**Caenorhabditis elegans CELE_ZK909.3 (Guanosine-3',5'-bis(diphosphate) 3'-pyrophosphohydrolase MESH1)**

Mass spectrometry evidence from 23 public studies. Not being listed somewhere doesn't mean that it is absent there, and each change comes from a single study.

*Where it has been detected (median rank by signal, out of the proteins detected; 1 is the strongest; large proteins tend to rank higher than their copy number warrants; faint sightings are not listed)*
- young adult: no. 440 of 3000 (2 studies, 250 to 620)
- whole animal: no. 1200 of 4300 (5 studies, 250 to 3500)
- larva: no. 1100 of 3300 (1 study)
- whole organism: no. 1300 of 4500 (5 studies, 700 to 1900)
- dauer larva: no. 1300 of 3100 (1 study)
- L4 larva: no. 1100 of 1700 (1 study)
- whole body: no. 2400 of 5100 (5 studies, 700 to 2600)

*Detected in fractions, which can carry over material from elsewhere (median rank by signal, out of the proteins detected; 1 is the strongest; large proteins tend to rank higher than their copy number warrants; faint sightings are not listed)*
- whole-animal lysate, soluble fraction: no. 1200 of 4000 (1 study)

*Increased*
- whole L1 larvae of Caenorhabditis elegans (wild type N2); UV-B (60 mJ/cm2, 6 h) vs mock treatment: 2.1-fold (n=5)
- whole L1 larvae of Caenorhabditis elegans lin-52(n771) mutants; UV-B (60 mJ/cm2, 6 h) vs mock treatment: 2-fold (n=5)
- insoluble protein aggregates from Caenorhabditis elegans; day 6 vs day 0, wild type: 6.5-fold (n=3)
- whole adult C. elegans worms; day 5 vs day 1 of adulthood, wild type: 1.5-fold (n=4)

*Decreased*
- whole adult Caenorhabditis elegans worms at day 2; ptl-1(ok621) knockout vs wild type: 3.5-fold (n=3)
- 1-day-old adult Caenorhabditis elegans sek-1 mutant worms; cisplatin (300 ug/ml, 6 h) vs untreated, in sek-1 mutants: 1.3-fold (n=4)